Zfp462 (Zinc finger protein 462) in Rattus norvegicus

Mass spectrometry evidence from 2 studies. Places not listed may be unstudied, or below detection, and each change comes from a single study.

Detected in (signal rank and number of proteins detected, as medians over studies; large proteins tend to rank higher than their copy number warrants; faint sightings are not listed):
heart primordium [rank 1500 of 7200 (1 study)]
primitive heart tube [rank 3500 of 7100 (1 study)]
INS-1E cells [rank 4300 of 10000 (1 study)]

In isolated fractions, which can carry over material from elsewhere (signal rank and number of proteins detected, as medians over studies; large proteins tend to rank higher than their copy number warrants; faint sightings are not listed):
INS-1E cells, nucleus [rank 1300 of 9300 (1 study)]

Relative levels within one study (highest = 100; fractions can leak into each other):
fractions of INS-1E cells: nucleus 100, whole 12, membranes 9

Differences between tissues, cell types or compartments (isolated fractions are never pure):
membrane fraction vs total lysate — Rattus norvegicus INS-1E cells — 1.5x lower (n=3)
nucleus vs total lysate — Rattus norvegicus INS-1E cells — 7.9x higher (n=3)